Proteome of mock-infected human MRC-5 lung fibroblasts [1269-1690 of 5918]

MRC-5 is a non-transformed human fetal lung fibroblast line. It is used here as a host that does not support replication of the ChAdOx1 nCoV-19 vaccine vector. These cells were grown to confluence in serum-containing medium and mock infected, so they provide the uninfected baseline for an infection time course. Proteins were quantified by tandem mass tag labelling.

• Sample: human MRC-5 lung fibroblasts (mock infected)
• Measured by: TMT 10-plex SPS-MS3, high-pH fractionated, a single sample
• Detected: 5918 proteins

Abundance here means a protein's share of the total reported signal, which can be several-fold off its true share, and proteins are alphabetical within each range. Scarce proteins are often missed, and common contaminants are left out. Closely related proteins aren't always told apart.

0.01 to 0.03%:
Symbol,Accession
AAAS,Q9NRG9
AAK1,Q2M2I8
ABCF3,Q9NUQ8
ACAD11,Q709F0
ACSL1,P33121
ACSS2,Q9NR19
ADI1,Q9BV57
ADRM1,Q16186
ADSL,P30566
AGK,Q53H12
AGL,P35573
AGRN,O00468
AHSA1,O95433
AIDA,Q96BJ3
AIP,O00170
AKAP13,Q12802
ALDH1B1,P30837
ANO1,Q5XXA6
APOL2,Q9BQE5
ARFGAP1,Q8N6T3
ARFGAP2,Q8N6H7
ARHGAP10,A1A4S6
ARHGAP12,Q8IWW6
ARHGAP18,Q8N392
ARHGEF17,Q96PE2
ARHGEF28,Q8N1W1
ARPC4,P59998
ARSB,P15848
ASL,P04424
ATL1,Q8WXF7
ATP1B3,P54709
ATP2C1,P98194
ATP5PO,P48047
ATP6V0A1,Q93050
ATP6V1E1,P36543
BANF1,O75531
BAZ1B,Q9UIG0
BCAR1,P56945
BCAT1,P54687
BLVRB,P30043
BOD1L1,Q8NFC6
BPNT2,Q9NX62
BUB3,O43684
C1orf198,Q9H425
CAMK1,Q14012
CAMSAP2,Q08AD1
CAPZA2,P47755
CARM1,Q86X55
CARS2,Q9HA77
CASP1,P29466
CC2D1B,Q5T0F9
CCDC124,Q96CT7
CCDC22,O60826
CCDC80,Q76M96
CDC5L,Q99459
CEMIP2,Q9UHN6
CFL2,Q9Y281
CHMP2A,O43633
CHMP5,Q9NZZ3
CIAPIN1,Q6FI81
CIRBP,Q14011
CLCC1,Q96S66
CMPK1,P30085
CNPY2,Q9Y2B0
COG6,Q9Y2V7
COL4A2,P08572
COL5A2,P05997
COPS3,Q9UNS2
COX5B,P10606
CPOX,P36551
CRAT,P43155
CRIM1,Q9NZV1
CRIP2,P52943
CRYAB,P02511
CRYZ,Q08257
CRYZL1,O95825
CSK,P41240
CYRIB,Q9NUQ9
DCTN3,O75935
DCTN4,Q9UJW0
DDX42,Q86XP3
DHRS7,Q9Y394
DHX16,O60231
DNAJA1,P31689
DNAJB11,Q9UBS4
DRG1,Q9Y295
DRG2,P55039
DSG2,Q14126
DYNLL1,P63167
EFHD2,Q96C19
EHBP1L1,Q8N3D4
EHD4,Q9H223
EIF2B1,Q14232
EIF4A2,Q14240
EIF4A3,P38919
ELMO2,Q96JJ3
ELP1,O95163
EML2,O95834
EPHX1,P07099
EPN1,Q9Y6I3
ERLIN1,O75477
ERO1A,Q96HE7
ETFB,P38117
EXOG,Q9Y2C4
FADS2,O95864
FAHD2A,Q96GK7
FAM114A2,Q9NRY5
FAM3C,Q92520
FAM91A1,Q658Y4
FBL,P22087
FBLIM1,Q8WUP2
FDPS,P14324
FHL3,Q13643
FKBP14,Q9NWM8
FKBP1A,P62942
FKBP3,Q00688
FKBP8,Q14318
FNDC3A,Q9Y2H6
FXR2,P51116
G3BP2,Q9UN86
GBA1,P04062
GIPC1,O14908
GIT2,Q14161
GLA,P06280
GLRX,P35754
GMPPA,Q96IJ6
GNG12,Q9UBI6
GNL1,P36915
GOLGA5,Q8TBA6
GOLIM4,O00461
GOPC,Q9HD26
GOT1,P17174
GPS1,Q13098
GPX8,Q8TED1
GRHPR,Q9UBQ7
GRIPAP1,Q4V328
GRN,P28799
GSK3B,P49841
GSTK1,Q9Y2Q3
GTF2F1,P35269
H1-4,P10412
H2AJ,Q9BTM1
HAGH,Q16775
HDGFL2,Q7Z4V5
HINT1,P49773
HNRNPDL,O14979
HNRNPH2,P55795
HNRNPH3,P31942
HSBP1,O75506
HSD17B2,P37059
HSDL2,Q6YN16
IDI1,Q13907
IGBP1,P78318
IKBKB,O14920
INA,Q16352
IST1,P53990
ITGA11,Q9UKX5
ITPR1,Q14643
ITSN2,Q9NZM3
KIF13B,Q9NQT8
KIF2A,O00139
KLC2,Q9H0B6
KPNA2,P52292
KPNA4,O00629
LAP3,P28838
LARP4B,Q92615
LEMD2,Q8NC56
LGALS3BP,Q08380
LIMD1,Q9UGP4
LMCD1,Q9NZU5
LOXL2,Q9Y4K0
LSS,P48449
LTBP2,Q14767
LYPLA2,O95372
MAP2K3,P46734
MAP4K4,O95819
MAP4K5,Q9Y4K4
MARK3,P27448
MCM2,P49736
MCM6,Q14566
MESD,Q14696
MGAT1,P26572
MICALL1,Q8N3F8
MINPP1,Q9UNW1
MMP14,P50281
MMS19,Q96T76
MOGS,Q13724
MPDZ,O75970
MRE11,P49959
MRPL45,Q9BRJ2
MRPS27,Q92552
MSH6,P52701
MTA1,Q13330
MTCH2,Q9Y6C9
MTCL1,Q9Y4B5
MTMR6,Q9Y217
MXRA5,Q9NR99
MXRA8,Q9BRK3
MYG1,Q9HB07
NACA,E9PAV3
NAE1,Q13564
NAXE,Q8NCW5
NCBP1,Q09161
NCSTN,Q92542
NDUFA9,Q16795
NDUFV1,P49821
NFASC,O94856
NFKB2,Q00653
NHERF2,Q15599
NOC3L,Q8WTT2
NOTCH2,Q04721
NT5DC2,Q9H857
NUDT21,O43809
NUFIP2,Q7Z417
NUP133,Q8WUM0
NUP155,O75694
NUP98,P52948
NXN,Q6DKJ4
OS9,Q13438
OSBPL3,Q9H4L5
P3H3,Q8IVL6
PAIP1,Q9H074
PARP14,Q460N5
PCBP2,Q15366
PCK2,Q16822
PCYT2,Q99447
PDGFRB,P09619
PDLIM2,Q96JY6
PDS5A,Q29RF7
PDXDC1,Q6P996
PEX19,P40855
PFDN6,O15212
PGLS,O95336
PGM2L1,Q6PCE3
PI4K2A,Q9BTU6
PI4KA,P42356
PIK3C2A,O00443
PIK3R4,Q99570
PIP4K2B,P78356
PLBD2,Q8NHP8
PLCB4,Q15147
PLD3,Q8IV08
PLEKHA5,Q9HAU0
PMM2,O15305
PMPCA,Q10713
PMPCB,O75439
PNP,P00491
POP1,Q99575
PPA2,Q9H2U2
PPIP5K2,O43314
PPME1,Q9Y570
PPP1R12C,Q9BZL4
PPP1R21,Q6ZMI0
PPP2R5E,Q16537
PPP3CA,Q08209
PPP5C,P53041
PPP6R2,O75170
PRDX3,P30048
PREPL,Q4J6C6
PRP4K,Q13523
PRPF31,Q8WWY3
PSIP1,O75475
PSMB1,P20618
PSMB3,P49720
PSMD9,O00233
PSME3,P61289
PSME4,Q14997
PSPC1,Q8WXF1
PSTPIP2,Q9H939
PTCD3,Q96EY7
PTGES3,Q15185
PTGS1,P23219
PTPN12,Q05209
PUM3,Q15397
PURB,Q96QR8
QDPR,P09417
QSOX1,O00391
RAB10,P61026
RAB11FIP1,Q6WKZ4
RAB1B,Q9H0U4
RAB23,Q9ULC3
RAB8A,P61006
RABGGTA,Q92696
RALB,P11234
RALY,Q9UKM9
RANBP3,Q9H6Z4
RAPH1,Q70E73
RASA3,Q14644
RBM26,Q5T8P6
RBM28,Q9NW13
RBM39,Q14498
RCN2,Q14257
RETSAT,Q6NUM9
RHEB,Q15382
RIGI,O95786
RILPL1,Q5EBL4
RMDN1,Q96DB5
RNF214,Q8ND24
RNF40,O75150
RNMT,O43148
RPL26,P61254
RPL27A,P46776
RPL35,P42766
RPL36,Q9Y3U8
RPLP1,P05386
RPS11,P62280
RPS14,P62263
RPS20,P60866
RPS23,P62266
RPS25,P62851
RPS28,P62857
RRP12,Q5JTH9
RTF1,Q92541
RUFY1,Q96T51
SAFB,Q15424
SAMM50,Q9Y512
SARM1,Q6SZW1
SART1,O43290
SBF1,O95248
SCYL1,Q96KG9
SEC24A,O95486
SEC24B,O95487
SEC61B,P60468
SEH1L,Q96EE3
SERPINE1,P05121
SERPINE2,P07093
SETD3,Q86TU7
SFRP1,Q8N474
SHC1,P29353
SIL1,Q9H173
SLC16A3,O15427
SLC25A12,O75746
SLC2A1,P11166
SLC3A2,P08195
SLC4A4,Q9Y6R1
SLC4A7,Q9Y6M7
SMARCA5,O60264
SMU1,Q2TAY7
SNAP23,O00161
SNRPA1,P09661
SNX17,Q15036
SNX3,O60493
SNX5,Q9Y5X3
SPATS2,Q86XZ4
SRC,P12931
SRI,P30626
SRPRB,Q9Y5M8
SRSF11,Q05519
SRSF4,Q08170
SRSF9,Q13242
SSBP1,Q04837
SSR4,P51571
SSRP1,Q08945
STAM,Q92783
STAU2,Q9NUL3
STOML2,Q9UJZ1
STRN4,Q9NRL3
STX12,Q86Y82
SUPT6H,Q7KZ85
SYNC,Q9H7C4
TANC1,Q9C0D5
TARDBP,Q13148
TBC1D10B,Q4KMP7
TBC1D13,Q9NVG8
TBC1D2,Q9BYX2
TBC1D23,Q9NUY8
TBC1D2B,Q9UPU7
TBL2,Q9Y4P3
TCEA1,P23193
TCERG1,O14776
TECR,Q9NZ01
THSD4,Q6ZMP0
TKFC,Q3LXA3
TM9SF3,Q9HD45
TMED9,Q9BVK6
TMEM43,Q9BTV4
TMOD1,P28289
TMOD2,Q9NZR1
TMTC3,Q6ZXV5
TNPO3,Q9Y5L0
TOM1L2,Q6ZVM7
TOMM34,Q15785
TP53I3,Q53FA7
TPP1,O14773
TRAPPC3,O43617
TRNT1,Q96Q11
TSG101,Q99816
TSR1,Q2NL82
TTC1,Q99614
TTC28,Q96AY4
TTN,Q8WZ42
TUBA4A,P68366
TUBB2A,Q13885
TUBB3,Q13509
TXNL1,O43396
UBA7,P41226
UBASH3B,Q8TF42
UBE2L3,P68036
UBE2O,Q9C0C9
UBE3A,Q05086
UBQLN1,Q9UMX0
UBR1,Q8IWV7
UBXN4,Q92575
UMPS,P11172
UQCRB,P14927
UQCRC1,P31930
USP10,Q14694
USP4,Q13107
VAC14,Q08AM6
VDAC3,Q9Y277
VPS16,Q9H269
VPS33A,Q96AX1
VPS4B,O75351
VPS50,Q96JG6
WASF2,Q9Y6W5
WDFY1,Q8IWB7
YME1L1,Q96TA2
ZC3H15,Q8WU90
ZC3HAV1,Q7Z2W4
ZPR1,O75312
ZW10,O43264
ZZEF1,O43149